ARP8 Actin-like protein ARP8 in Saccharomyces cerevisiae [Q12386]

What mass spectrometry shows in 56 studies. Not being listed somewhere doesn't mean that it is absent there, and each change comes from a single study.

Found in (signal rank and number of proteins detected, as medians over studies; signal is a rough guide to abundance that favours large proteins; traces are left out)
- meiotic cells — no. 1100 of 2600 (1 study)
- cultured cells — no. 1600 of 3800 (43 studies, middle half 1400 to 2000)

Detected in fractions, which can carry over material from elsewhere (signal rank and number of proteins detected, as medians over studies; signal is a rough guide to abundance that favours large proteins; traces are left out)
- cultured cells, chromatin — no. 180 of 4300 (2 studies, 120 to 240)
- cultured cells, nucleus — no. 740 of 3400 (2 studies, 720 to 760)

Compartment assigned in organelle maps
- nucleus — yeast cells

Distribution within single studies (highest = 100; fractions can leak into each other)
- fractions of cultured cells: 50 kDa filter retentate 100, 30 kDa filter retentate 56, 100 kDa filter retentate 50
- fractions of cultured cells: 1,000 g pellet 100, 3,000 g pellet 96, 6,000 g pellet 77, 24,000 g pellet 60, down to cytosol 28

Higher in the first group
- glucose-limited chemostat cultures of Saccharomyces cerevisiae CEN.PK113-7D | two-compartment scale-down system with glucose gradients vs single well-mixed chemostat | 2.8x (n=18)
- Saccharomyces cerevisiae cells | 37 °C for 60 min vs 25 °C, Hsf1-depleted Msn2/4-deleted cells | 2.9x (n=3)

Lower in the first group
- soluble fraction of Saccharomyces cerevisiae cultures | 46 °C for 30 min vs 25 °C | 2.3x (n=3)
- chromatin fraction of alpha-factor G1-arrested Saccharomyces cerevisiae cells | Zeocin vs untreated, in wild-type cells | 3.5x (n=3)

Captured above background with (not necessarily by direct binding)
- anti-GFP pull-downs from Saccharomyces cerevisiae cells expressing GFP or GFP-Sgt1 | GFP-Sgt1 pull-down vs GFP alone, at 30 °C | 2.6x (n=4)
- anti-GFP pull-downs from Saccharomyces cerevisiae cells expressing GFP or GFP-Sgt1 | GFP-Sgt1 pull-down vs GFP alone, after heat shock at 42 °C for 30 min | 2.3x (n=4)

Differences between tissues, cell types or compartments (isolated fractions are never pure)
- Saccharomyces cerevisiae cells expressing Elo3 bait grown in SCD complete medium | Elo3-isolated ER membranes vs whole cell lysate | 1.6x lower (n=3)
- Saccharomyces cerevisiae cells expressing Rtn1 bait grown in SCD complete medium | Rtn1-isolated ER membranes vs whole cell lysate | 1.8x lower (n=3)

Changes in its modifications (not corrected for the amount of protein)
- S233 phosphorylation (Q12386): Saccharomyces cerevisiae cells grown in SD medium | 8 days of starvation vs exponential growth, both untreated | quantified only in day 8 untreated (n=3)
- S233 phosphorylation (Q12386): Saccharomyces cerevisiae wild-type cells grown in synthetic dextrose complete medium | nitrogen starvation vs exponential growth, wild type | 2.5x higher (n=6)
- S233 phosphorylation (Q12386): Saccharomyces cerevisiae BY4741 cells | starvation vs exponential growth | 34x higher (n=2)
- S234 phosphorylation (Q12386): Saccharomyces cerevisiae wild-type cells grown in synthetic dextrose complete medium | nitrogen starvation vs exponential growth, wild type | 3.9x higher (n=6)
- S65 phosphorylation (Q12386): Saccharomyces cerevisiae cells grown in SD medium | heat shock vs exponential growth, both untreated | 1.9x higher (n=3)
- S70 phosphorylation (Q12386): Saccharomyces cerevisiae cells grown in synthetic dextrose complete medium | rapamycin for 1 h vs untreated, in npr1 deletion cells | 2.3x higher (n=3)
- S70 phosphorylation (Q12386): Saccharomyces cerevisiae wild-type cells grown in synthetic dextrose complete medium | nitrogen starvation vs exponential growth, wild type | 2.7x higher (n=6)
- T237 phosphorylation (Q12386): Saccharomyces cerevisiae cells grown in synthetic dextrose complete medium | rapamycin for 1 h vs untreated, in npr1 deletion cells | 3.2x higher (n=3)
- T237 phosphorylation (Q12386): Saccharomyces cerevisiae cells grown in SD medium | PKA inhibitor vs untreated, in exponential growth | 4.6x higher (n=3)
- T237 phosphorylation (Q12386): Saccharomyces cerevisiae cells grown in SD medium | 8 days of starvation vs exponential growth, both untreated | 7.4x higher (n=3)
- T237 phosphorylation (Q12386): Saccharomyces cerevisiae wild-type cells grown in synthetic dextrose complete medium | nitrogen starvation vs exponential growth, wild type | 2.9x higher (n=6)
- T237 phosphorylation (Q12386): Saccharomyces cerevisiae BY4741 cells | starvation vs exponential growth | 8.2x higher (n=2)